Uncharacterized protein (CHLRE_06g278142v5) in Chlamydomonas reinhardtii

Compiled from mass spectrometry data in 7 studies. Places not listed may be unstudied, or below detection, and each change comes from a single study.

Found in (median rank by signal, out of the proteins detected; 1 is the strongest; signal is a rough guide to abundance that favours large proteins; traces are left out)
  cultured cells	no. 2000 of 3100 (6 studies, 1700 to 2400)

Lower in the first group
  high light for 24 h vs normal light — Chlamydomonas reinhardtii cells grown photoautotrophically in TP medium (strains CC-124, CC-125 and CC-4375 IFT46::YFP) — 1.9-fold (n=12)

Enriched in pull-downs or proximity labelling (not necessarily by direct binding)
  uL5c-HA pull-down vs untagged control, both at 25 °C — anti-HA pull-downs of plastid ribosomes (uL5c-HA) from Chlamydomonas reinhardtii CC-1690 cells vs anti-HA pull-downs from Chlamydomonas reinhardtii CC-1690 cells without HA-tagged protein — quantified only in L5-HA 25C (n=3)
  uL5c-HA pull-down vs untagged control, both after 180 min at 40 °C — anti-HA pull-downs of plastid ribosomes (uL5c-HA) from Chlamydomonas reinhardtii CC-1690 cells vs anti-HA pull-downs from Chlamydomonas reinhardtii CC-1690 cells without HA-tagged protein — quantified only in L5-HA 180 min heat (n=3)